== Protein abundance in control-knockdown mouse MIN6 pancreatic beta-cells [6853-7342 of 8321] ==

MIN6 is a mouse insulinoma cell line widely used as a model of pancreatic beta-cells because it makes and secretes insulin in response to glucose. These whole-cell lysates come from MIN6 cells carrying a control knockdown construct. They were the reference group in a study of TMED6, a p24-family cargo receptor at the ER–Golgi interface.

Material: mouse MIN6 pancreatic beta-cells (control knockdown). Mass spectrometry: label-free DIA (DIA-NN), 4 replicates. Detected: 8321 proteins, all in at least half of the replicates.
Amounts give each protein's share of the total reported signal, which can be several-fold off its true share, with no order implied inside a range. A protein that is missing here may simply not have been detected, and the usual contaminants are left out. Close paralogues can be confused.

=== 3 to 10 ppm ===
symbol	description
4933427D14Rik	RIKEN cDNA 4933427D14 gene
6030458C11Rik	RIKEN cDNA 6030458C11 gene
Aadat	Kynurenine/alpha-aminoadipate aminotransferase, mitochondrial
Abcb9	ABC-type oligopeptide transporter ABCB9
Abcd4	Lysosomal cobalamin transporter ABCD4
Abhd2	Monoacylglycerol lipase ABHD2
Abhd5	1-acylglycerol-3-phosphate O-acyltransferase ABHD5
Abl1	Tyrosine-protein kinase ABL1
Actl6b	Actin-like protein 6B
Actr6	Actin-related protein 6
Adat3	Probable inactive tRNA-specific adenosine deaminase-like protein 3
Adss1	Adenylosuccinate synthetase isozyme 1
Agtpbp1	Cytosolic carboxypeptidase 1
Ak4	Adenylate kinase 4, mitochondrial
Akap17a	A-kinase anchoring protein 17A
Alg13	UDP-N-acetylglucosamine transferase subunit ALG13
Alg14	UDP-N-acetylglucosamine transferase subunit ALG14
Alk	ALK tyrosine kinase receptor
Alkbh8	tRNA (carboxymethyluridine(34)-5-O)-methyltransferase ALKBH8
Ammecr1l	AMMECR1-like protein
Angel1	Protein angel homolog 1
Ankrd13c	Ankyrin repeat domain-containing protein 13C
Ankrd16	Ankyrin repeat domain-containing protein 16
Ankrd27	Ankyrin repeat domain-containing protein 27
Ano6	Anoctamin-6
Ap1s3	AP-1 complex subunit sigma-3
Apba1	Amyloid-beta A4 precursor protein-binding family A member 1
Arhgap10	Rho GTPase-activating protein 10
Arl15	ADP-ribosylation factor-like protein 15
Armc9	LisH domain-containing protein ARMC9
Arsk	Arylsulfatase K
Atf2	Cyclic AMP-dependent transcription factor ATF-2
Atg4a	Cysteine protease ATG4A
Atn1	Atrophin-1
Auts2	Autism susceptibility gene 2 protein homolog
Aven	Cell death regulator Aven
B3glct	Beta-1,3-glucosyltransferase
B4galt5	Beta-1,4-galactosyltransferase 5
B9d2	B9 domain-containing protein 2
Bcas3	BCAS3 microtubule associated cell migration factor
Bex4	Protein BEX4
Bicra	BRD4-interacting chromatin-remodeling complex-associated protein
Bmi1	Polycomb complex protein BMI-1
Bnip3l	BCL2/adenovirus E1B 19 kDa protein-interacting protein 3-like
Btbd17	BTB/POZ domain-containing protein 17
Ca15	Carbonic anhydrase 15
Camk4	Calcium/calmodulin-dependent protein kinase IV
Card19	Caspase recruitment domain-containing protein 19
Casd1	N-acetylneuraminate (7)9-O-acetyltransferase
Casp8ap2	CASP8-associated protein 2
Ccdc50	Coiled-coil domain-containing protein 50
Ccdc59	Thyroid transcription factor 1-associated protein 26
Ccdc61	Centrosomal protein CCDC61
Ccdc86	Coiled-coil domain-containing protein 86
Ccna2	Cyclin-A2
Ccnd2	G1/S-specific cyclin-D2
Ccnd3	G1/S-specific cyclin-D3
Cd68	Macrosialin
Cdo1	Cysteine dioxygenase type 1
Cdr2	Cerebellar degeneration-related protein 2
Cds1	Phosphatidate cytidylyltransferase 1
Cenpq	Centromere protein Q
Cep104	Centrosomal protein of 104 kDa
Cep128	Centrosomal protein of 128 kDa
Cep152	Centrosomal protein of 152 kDa
Cep20	Centrosomal protein 20
Cep41	Centrosomal protein of 41 kDa
Cep55	Centrosomal protein of 55 kDa
Cetn3	Centrin-3
Chfr	E3 ubiquitin-protein ligase CHFR
Chic1	Cysteine-rich hydrophobic domain-containing protein 1
Chm	Rab proteins geranylgeranyltransferase component A 1
Chst12	Carbohydrate sulfotransferase 12
Ciao2b	Cytosolic iron-sulfur assembly component 2B
Clk1	Dual specificity protein kinase CLK1
Clstn3	Calsyntenin-3
Clxn	Calaxin
Cmtr2	Cap-specific mRNA (nucleoside-2'-O-)-methyltransferase 2
Cnot11	CCR4-NOT transcription complex subunit 11
Coa8	Cytochrome c oxidase assembly factor 8
Coq6	Ubiquinone biosynthesis monooxygenase COQ6, mitochondrial
Cox17	Cytochrome c oxidase copper chaperone
Cpeb2	Cytoplasmic polyadenylation element binding protein 2
Cramp1	Protein cramped-like
Crppa	D-ribitol-5-phosphate cytidylyltransferase
Cry2	Cryptochrome-2
Cryba2	Beta-crystallin A2
Csrp2	Cysteine and glycine-rich protein 2
Ctso	Cathepsin O
Cwc25	Pre-mRNA-splicing factor CWC25 homolog
Cyb5d2	Neuferricin
Cyp2j6	Cytochrome P450 2J6
Cyp4f13	Cytochrome P450 CYP4F13
D2hgdh	D-2-hydroxyglutarate dehydrogenase, mitochondrial
Dapk3	Death-associated protein kinase 3
Dcaf15	DDB1- and CUL4-associated factor 15
Dctpp1	dCTP pyrophosphatase 1
Dcun1d2	DCN1-like protein 2
Ddr1	Epithelial discoidin domain-containing receptor 1
Ddx52	Probable ATP-dependent RNA helicase DDX52
Dedd	Death effector domain-containing protein
Dennd11	DENN domain-containing protein 11
Dgkq	Diacylglycerol kinase theta
Dnajc21	DnaJ homolog subfamily C member 21
Dnm3	Dynamin-3
Dock8	Dedicator of cytokinesis protein 8
Donson	Protein downstream neighbor of Son
Dpcd	Protein DPCD
Dtnbp1	Dysbindin
Dtx2	Probable E3 ubiquitin-protein ligase DTX2
Dusp11	RNA/RNP complex-1-interacting phosphatase
Dusp15	Dual specificity protein phosphatase 15
Dvl2	Segment polarity protein dishevelled homolog DVL-2
Elmo1	Engulfment and cell motility protein 1
Elof1	Transcription elongation factor 1 homolog
Elovl6	Very long chain fatty acid elongase 6
Enpp2	Autotaxin
Eppk1	Epiplakin
Ess2	Splicing factor ESS-2 homolog
Eva1b	Protein eva-1 homolog B
Evi5	Ecotropic viral integration site 5 protein
Exosc7	Exosome complex exonuclease RRP42
Ext1	Exostosin-1
Fam110b	Protein FAM110B
Fam117a	Protein FAM117A
Fam117b	Protein FAM117B
Fam171a1	Family with sequence similarity 171, member A1
Fam171b	Protein FAM171B
Fam76b	Protein FAM76B
Fancb	Fanconi anemia, complementation group B
Fbxo10	F-box only protein 10
Fer	Tyrosine-protein kinase Fer
Fgd1	FYVE, RhoGEF and PH domain-containing protein 1
Fgd6	FYVE, RhoGEF and PH domain-containing protein 6
Firrm	FIGNL1-interacting regulator of recombination and mitosis
Fiz1	Flt3-interacting zinc finger protein 1
Flywch2	FLYWCH family member 2
Frmd8	FERM domain-containing protein 8
Fth1	Ferritin heavy chain
Ftsj1	tRNA (cytidine(32)/guanosine(34)-2'-O)-methyltransferase
Fzd3	Frizzled-3
Gabpb2	GA-binding protein subunit beta-2
Galt	Galactose-1-phosphate uridylyltransferase
Gamt	Guanidinoacetate N-methyltransferase
Gan	Gigaxonin
Gas2l1	GAS2-like protein 1
Ghr	Growth hormone receptor
Gimap8	GTPase IMAP family member 8
Gjd2	Gap junction delta-2 protein
Glb1l	Beta-galactosidase-1-like protein
Glt1d1	Glycosyltransferase 1 domain-containing protein 1
Gm28778	N(6)-L-threonylcarbamoyladenine synthase
Gnai1	Guanine nucleotide-binding protein G(i) subunit alpha-1
Gpn3	GPN-loop GTPase 3
Grk6	G protein-coupled receptor kinase 6
Gtf2h5	General transcription factor IIH subunit 5
Gtpbp3	5-taurinomethyluridine-[tRNA] synthase subunit GTPB3, mitochondrial
Hace1	E3 ubiquitin-protein ligase HACE1
Hacl1	2-hydroxyacyl-CoA lyase 1
Hdac10	Polyamine deacetylase HDAC10
Hgfac	Hepatocyte growth factor activator serine protease
Homez	Homeobox and leucine zipper protein Homez
Hpgds	Hematopoietic prostaglandin D synthase
Hvcn1	Voltage-gated hydrogen channel 1
Ing3	Inhibitor of growth protein 3
Ino80b	INO80 complex subunit B
Insrr	Insulin receptor-related protein
Ints15	Integrator complex subunit 15
Ipcef1	Interactor protein for cytohesin exchange factors 1
Ipmk	Inositol polyphosphate multikinase
Ipo13	Importin-13
Iqce	IQ domain-containing protein E
Itfg2	KICSTOR complex protein ITFG2
Jakmip2	Janus kinase and microtubule interacting protein 2
Kat6b	Histone acetyltransferase KAT6B
Katnb1	Katanin p80 WD40 repeat-containing subunit B1
Kct2	Keratinocyte-associated transmembrane protein 2
Kctd15	BTB/POZ domain-containing protein KCTD15
Kctd16	BTB/POZ domain-containing protein KCTD16
Kdm5b	Lysine-specific demethylase 5B
Kif13a	Kinesin-like protein KIF13A
Klhl14	Kelch-like protein 14
Knl1	Outer kinetochore KNL1 complex subunit KNL1
Ksr1	Kinase suppressor of Ras 1
Lacc1	Purine nucleoside phosphorylase LACC1
Lage3	EKC/KEOPS complex subunit Lage3
Ldb1	LIM domain-binding protein 1
Leprot	Leptin receptor gene-related protein
Lgals12	Galectin-12
Lgalsl	Galectin-related protein
Lin37	Protein lin-37 homolog
Lin9	Protein lin-9 homolog
Lpcat1	Lysophosphatidylcholine acyltransferase 1
Lrrc41	Leucine-rich repeat-containing protein 41
Lyrm2	LYR motif-containing protein 2
Lyrm9	LYR motif-containing protein 9
Mapda	N6-Methyl-AMP deaminase
Mapk14	Mitogen-activated protein kinase 14
Mastl	Serine/threonine-protein kinase greatwall
Max	Protein max
Mbtps2	Membrane-bound transcription factor site-2 protease
Mcam	Cell surface glycoprotein MUC18
Mcm9	DNA helicase MCM9
Med30	Mediator of RNA polymerase II transcription subunit 30
Med4	Mediator of RNA polymerase II transcription subunit 4
Mef2a	Myocyte-specific enhancer factor 2A
Meis3	Homeobox protein Meis3
Mettl2	tRNA N(3)-cytidine methyltransferase METTL2
Micall1	MICAL-like protein 1
Mink1	Misshapen-like kinase 1
Misp3	MISP family member 3
Mlph	Melanophilin
Morc4	MORC family CW-type zinc finger protein 4
Mras	Ras-related protein M-Ras
Mrpl54	Large ribosomal subunit protein mL54
Mrtfb	Myocardin-related transcription factor B
Mterf3	Transcription termination factor 3, mitochondrial
Mtmr4	Phosphatidylinositol-3,5-bisphosphate 3-phosphatase MTMR4
Mtss2	Protein MTSS 2
Mus81	Structure-specific endonuclease subunit MUS81
Naa80	N-alpha-acetyltransferase 80
Nagpa	N-acetylglucosamine-1-phosphodiester alpha-N-acetylglucosaminidase
Nanp	N-acylneuraminate-9-phosphatase
Ncoa3	Nuclear receptor coactivator
Necab2	N-terminal EF-hand calcium-binding protein 2
Nectin1	Nectin-1
Nedd1	Protein NEDD1
Net1	Neuroepithelial cell-transforming gene 1 protein
Nfat5	Nuclear factor of activated T-cells 5
Nfkbil1	NF-kappa-B inhibitor-like protein 1
Ngrn	Neugrin
Nhsl2	NHS-like protein 2
Nkapd1	NKAP domain containing 1
Nlgn2	Neuroligin-2
Nlgn3	Neuroligin-3
Nmbr	Neuromedin-B receptor
Nmnat1	Nicotinamide/nicotinic acid mononucleotide adenylyltransferase 1
Nol3	Nucleolar protein 3
Nptx1	Neuronal pentraxin-1
Nsun6	tRNA (cytosine(72)-C(5))-methyltransferase NSUN6
Ntpcr	Cancer-related nucleoside-triphosphatase homolog
Nuak1	NUAK family SNF1-like kinase 1
Nucks1	Nuclear ubiquitous casein and cyclin-dependent kinase substrate 1
Oma1	Metalloendopeptidase OMA1, mitochondrial
Otub2	Ubiquitin thioesterase OTUB2
Otud7a	OTU domain-containing protein 7A
P4htm	Transmembrane prolyl 4-hydroxylase
Pank3	Pantothenate kinase 3
Parp10	Protein mono-ADP-ribosyltransferase PARP10
Parp2	Poly [ADP-ribose] polymerase 2
Parp3	Protein mono-ADP-ribosyltransferase PARP3
Pcdh17	Protocadherin 17
Pet117	Protein PET117 homolog, mitochondrial
Pex11g	Peroxisomal membrane protein 11C
Pex14	Peroxisomal membrane protein PEX14
Pex16	Peroxisomal membrane protein PEX16
Pgap6	Post-GPI attachment to proteins factor 6
Phaf1	Phagosome assembly factor 1
Phf19	PHD finger protein 19
Phf21a	PHD finger protein 21A
Phf23	PHD finger protein 23
Phka1	Phosphorylase b kinase regulatory subunit alpha, skeletal muscle isoform
Phka2	Phosphorylase b kinase regulatory subunit alpha, liver isoform
Phkg2	Phosphorylase b kinase gamma catalytic chain, liver/testis isoform
Phlpp2	PH domain leucine-rich repeat-containing protein phosphatase 2
Pias3	E3 SUMO-protein ligase PIAS3
Pigp	Phosphatidylinositol glycan anchor biosynthesis, class P
Pimreg	Protein PIMREG
Pkmyt1	Membrane-associated tyrosine- and threonine-specific cdc2-inhibitory kinase
Plcxd2	PI-PLC X domain-containing protein 2
Plekha2	Pleckstrin homology domain-containing family A member 2
Plekhb2	Pleckstrin homology domain-containing family B member 2
Plekhm2	Pleckstrin homology domain-containing family M member 2
Plxna1	Plexin-A1
Pmf1	Polyamine-modulated factor 1
Pnma8a	Paraneoplastic antigen-like protein 8A
Polg	DNA polymerase subunit gamma-1
Polk	DNA polymerase kappa
Polr1e	DNA-directed RNA polymerase I subunit RPA49
Polr2m	DNA-directed RNA polymerase II subunit GRINL1A
Pomk	Protein O-mannose kinase
Pop4	Ribonuclease P protein subunit p29
Pop5	Ribonuclease P/MRP protein subunit POP5
Pot1	Protection of telomeres protein 1
Ppcdc	Phosphopantothenoylcysteine decarboxylase
Pphln1	Periphilin-1
Ppp1r13l	RelA-associated inhibitor
Ppp1r9a	Protein phosphatase 1, regulatory subunit 9A
Pptc7	Protein phosphatase PTC7 homolog
Prelid1	PRELI domain-containing protein 1, mitochondrial
Prkcd	Protein kinase C delta type
Prkci	Protein kinase C iota type
Prkd1	Serine/threonine-protein kinase D1
Psme3ip1	PSME3-interacting protein
Ptp4a2	Protein tyrosine phosphatase type IVA 2
Ptprt	Receptor-type tyrosine-protein phosphatase T
Q8C3W1	Uncharacterized protein C1orf198 homolog
Q8C4P0	Uncharacterized protein KIAA1958 homolog
Q91Z58	Uncharacterized protein C6orf132 homolog
Rab40c	Ras-related protein Rab-40C
Rabgap1l	Rab GTPase-activating protein 1-like
Rad1	Cell cycle checkpoint protein RAD1
Rad51	DNA repair protein RAD51 homolog 1
Rad51ap1	RAD51-associated protein 1
Rad54l	DNA repair and recombination protein RAD54-like
Ralgps2	Ras-specific guanine nucleotide-releasing factor RalGPS2
Ranbp17	Ran-binding protein 17
Rap2a	Ras-related protein Rap-2a
Rapgef5	Rap guanine nucleotide exchange factor 5
Rapgef6	Rap guanine nucleotide exchange factor (GEF) 6
Rbm34	RNA-binding protein 34
Rbmxl1	RNA binding motif protein, X-linked-like-1
Rbpms	RNA-binding protein with multiple splicing
Rcan3	Calcipressin-3
Rcbtb2	RCC1 and BTB domain-containing protein 2
Recql4	ATP-dependent DNA helicase Q4
Reep1	Receptor expression-enhancing protein
Rel	Proto-oncogene c-Rel
Rem2	GTP-binding protein REM 2
Rexo4	RNA exonuclease 4
Rfng	Beta-1,3-N-acetylglucosaminyltransferase radical fringe
Rft1	Man(5)GlcNAc(2)-PP-dolichol translocation protein RFT1
Rfx2	DNA-binding protein RFX2
Rfxap	Regulatory factor X-associated protein
Rgs9	Regulator of G-protein signaling 9
Rims3	Regulating synaptic membrane exocytosis protein 3
Rlim	E3 ubiquitin-protein ligase RLIM
Rnf114	E3 ubiquitin-protein ligase RNF114
Rnf139	E3 ubiquitin-protein ligase RNF139
Rnf146	E3 ubiquitin-protein ligase RNF146
Rnf168	E3 ubiquitin-protein ligase RNF168
Rnf34	E3 ubiquitin-protein ligase RNF34
Rnft2	RING finger and transmembrane domain-containing protein 2
Rpp14	Ribonuclease P protein subunit p14
Rps15	Small ribosomal subunit protein uS19
Rsl24d1	Probable ribosome biogenesis protein RLP24
Rtf2	Replication termination factor 2
Rtl6	Retrotransposon Gag-like protein 6
Rubcn	Run domain Beclin-1-interacting and cysteine-rich domain-containing protein
Saal1	Protein SAAL1
Samd9l	Sterile alpha motif domain-containing protein 9-like
Scd2	Stearoyl-CoA desaturase 2
Scoc	Short coiled-coil protein
Sdhaf2	Succinate dehydrogenase assembly factor 2, mitochondrial
Sdhd	Succinate dehydrogenase [ubiquinone] cytochrome b small subunit, mitochondrial
Sema4c	Semaphorin-4C
Senp8	Sentrin-specific protease 8
Sesn2	Sestrin-2
Sestd1	SEC14 domain and spectrin repeat-containing protein 1
Setd5	Histone-lysine N-methyltransferase SETD5
Sf3b4	Splicing factor 3B subunit 4
Sft2d3	Vesicle transport protein SFT2C
Sgcb	Beta-sarcoglycan
Sgpp1	Sphingosine-1-phosphate phosphatase 1
Sh3pxd2b	SH3 and PX domain-containing protein 2B
Shcbp1	SHC SH2 domain-binding protein 1
Shprh	E3 ubiquitin-protein ligase SHPRH
Sidt2	SID1 transmembrane family member 2
Ska3	SKA complex subunit 3
Slain1	SLAIN motif-containing protein 1
Slc10a7	Sodium/bile acid cotransporter 7
Slc11a2	Natural resistance-associated macrophage protein 2
Slc15a4	Solute carrier family 15 member 4
Slc16a12	Monocarboxylate transporter 12
Slc25a39	Mitochondrial glutathione transporter SLC25A39
Slc25a40	Mitochondrial glutathione transporter SLC25A40
Slc26a6	Solute carrier family 26 member 6
Slc35c1	GDP-fucose transporter 1
Slc35e2a	Solute carrier family 35 member E2A
Slc39a8	Metal cation symporter ZIP8
Slc4a8	Electroneutral sodium bicarbonate exchanger 1
Slc5a6	Sodium-dependent multivitamin transporter
Slc7a6	Y+L amino acid transporter 2
Slc9a6	Sodium/hydrogen exchanger 6
Slf1	SMC5-SMC6 complex localization factor protein 1
Smg9	Nonsense-mediated mRNA decay factor SMG9
Sncb	Beta-synuclein
Sntg2	Gamma-2-syntrophin
Snx29	Sorting nexin-29
Sp1	Transcription factor Sp1
Sp3	Transcription factor Sp3
Spast	Spastin
Spata13	Spermatogenesis associated 13
Spire2	Protein spire homolog 2
Spring1	SREBP regulating gene protein
Spsb2	SPRY domain-containing SOCS box protein 2
Spty2d1	Protein SPT2 homolog
Stard13	StAR-related lipid transfer protein 13
Stard4	StAR related lipid transfer domain containing 4
Stk39	STE20/SPS1-related proline-alanine-rich protein kinase
Ston2	Stonin-2
Sult1d1	Sulfotransferase 1 family member D1
Surf2	Surfeit locus protein 2
Svop	Synaptic vesicle 2-related protein
Syne4	Nesprin-4
Sypl1	Synaptophysin-like protein 1
Tab2	TGF-beta-activated kinase 1 and MAP3K7-binding protein 2
Tada1	Transcriptional adapter 1
Tada2a	Transcriptional adapter 2-alpha
Tada3	Transcriptional adapter 3
Taf2	Transcription initiation factor TFIID subunit 2
Taok3	Serine/threonine-protein kinase TAO3
Tarbp2	RISC-loading complex subunit TARBP2
Tbc1d16	TBC1 domain family, member 16
Tbrg1	Transforming growth factor beta regulator 1
Tcaf1	TRPM8 channel-associated factor 1
Tcf4	Transcription factor 4
Tead1	Transcriptional enhancer factor TEF-1
Tgfbrap1	Transforming growth factor-beta receptor-associated protein 1
Tgm2	Protein-glutamine gamma-glutamyltransferase 2
Th	Tyrosine 3-monooxygenase
Tia1	Cytotoxic granule associated RNA binding protein TIA1
Ticam1	TIR domain-containing adapter molecule 1
Ticrr	Treslin
Tjap1	Tight junction-associated protein 1
Tm7sf2	Delta(14)-sterol reductase TM7SF2
Tmem101	Transmembrane protein 101
Tmem87b	Transmembrane protein 87B
Tmem9b	Transmembrane protein 9B
Tmub1	Transmembrane and ubiquitin-like domain-containing protein 1
Tnrc6c	Trinucleotide repeat-containing gene 6C protein
Tom1l1	TOM1-like protein 1
Top3a	DNA topoisomerase 3-alpha
Tpbg	Trophoblast glycoprotein
Tpk1	Thiamine pyrophosphokinase 1
Tprn	Taperin
Trim14	Tripartite motif-containing protein 14
Trim65	E3 ubiquitin-protein ligase TRIM65
Trmt44	Probable tRNA (uracil-O(2)-)-methyltransferase
Tsen15	tRNA splicing endonuclease subunit 15
Tsen54	tRNA-splicing endonuclease subunit Sen54
Tshz3	Teashirt homolog 3
Tspan14	Tetraspanin-14
Ttf1	Transcription termination factor 1
Tulp3	Tubby-related protein 3
Tusc2	Tumor suppressor candidate 2
Tyw5	tRNA wybutosine-synthesizing protein 5
Ube3b	Ubiquitin-protein ligase E3B
Ubn1	Ubinuclein-1
Ubxn1	UBX domain-containing protein 1
Ugt1a7	UDP-glucuronosyltransferase 1A7
Uhmk1	Serine/threonine-protein kinase Kist
Ulk1	Serine/threonine-protein kinase ULK1
Uqcc5	Ubiquinol-cytochrome c reductase complex assembly factor 5
Uri1	Unconventional prefoldin RPB5 interactor
Usp12	Ubiquitin carboxyl-terminal hydrolase 12
Usp37	Ubiquitin carboxyl-terminal hydrolase 37
Usp43	Ubiquitin carboxyl-terminal hydrolase 43
Usp45	Ubiquitin carboxyl-terminal hydrolase 45
Vamp4	Vesicle-associated membrane protein 4
Vezf1	Vascular endothelial zinc finger 1
Vezt	Vezatin
Vsig10	V-set and immunoglobulin domain-containing protein 10
Wdr83	WD repeat domain-containing protein 83
Wsb2	WD repeat and SOCS box-containing protein 2
Yeats2	YEATS domain-containing protein 2
Zbtb24	Zinc finger and BTB domain-containing protein 24
Zbtb41	Zinc finger and BTB domain-containing protein 41
Zc3h8	Zinc finger CCCH domain-containing protein 8
Zcchc17	Zinc finger CCHC domain-containing protein 17
Zcrb1	Zinc finger CCHC-type and RNA-binding motif-containing protein 1
Zfp512b	Zinc finger protein 512B
Zfp688	Zinc finger protein 688
Zmat3	Zinc finger matrin-type protein 3
Zmat5	Zinc finger matrin-type protein 5
Zmiz2	Zinc finger MIZ domain-containing protein 2
Zmym1	Zinc finger, MYM domain containing 1
Zmynd11	Zinc finger MYND domain-containing protein 11
Znf219	Zinc finger protein 219
Znf280c	Zinc finger protein 280C
Znf414	Zinc finger protein 414
Znf654	Zinc finger protein 654
Znf740	Zinc finger protein 740
Znf787	Zinc finger protein 787
Zranb3	DNA annealing helicase and endonuclease ZRANB3
Zswim9	Zinc finger SWIM-type containing 9

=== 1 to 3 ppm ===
symbol	protein
Cfap20	Cilia- and flagella-associated protein 20
Edil3	EGF-like repeat and discoidin I-like domain-containing protein 3
Ippk	Inositol-pentakisphosphate 2-kinase
Kctd18	Potassium channel tetramerisation domain containing 18
Kdsr	3-ketodihydrosphingosine reductase
Ldlrap1	Low density lipoprotein receptor adapter protein 1
Lpl	Lipoprotein lipase
Marchf8	E3 ubiquitin-protein ligase MARCHF8
Mthfsd	Methenyltetrahydrofolate synthase domain-containing protein
Naa38	N-alpha-acetyltransferase 38, NatC auxiliary subunit
Pdss1	All trans-polyprenyl-diphosphate synthase PDSS1
Tab3	TGF-beta-activated kinase 1 and MAP3K7-binding protein 3
Tph1	Tryptophan 5-hydroxylase 1
Vti1a	Vesicle transport through interaction with t-SNAREs homolog 1A